**Arabidopsis thaliana At2g01220 (Uncharacterized protein At2g01220)**

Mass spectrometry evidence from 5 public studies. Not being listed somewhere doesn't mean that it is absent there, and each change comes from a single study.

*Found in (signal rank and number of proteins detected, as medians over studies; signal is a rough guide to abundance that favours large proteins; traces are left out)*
seedling	no. 3300 of 5500 (2 studies, 3100 to 3500)
seed	no. 4000 of 7800 (1 study)
whole plant	no. 5500 of 8500 (2 studies, 4400 to 6600)